== Glycine max GLYMA_19G242300 (Cysteine synthase) ==

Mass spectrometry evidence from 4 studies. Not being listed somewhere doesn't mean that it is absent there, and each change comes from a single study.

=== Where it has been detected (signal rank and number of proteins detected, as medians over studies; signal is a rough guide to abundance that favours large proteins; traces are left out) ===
* leaf — rank 530 of 4500 (2 studies, 440 to 610)
* root — rank 1300 of 5500 (1 study)

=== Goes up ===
* Tetranychus urticae infestation (21 days) vs not infested [leaves of soybean plants (Glycine max)]: 3.3x (n=3)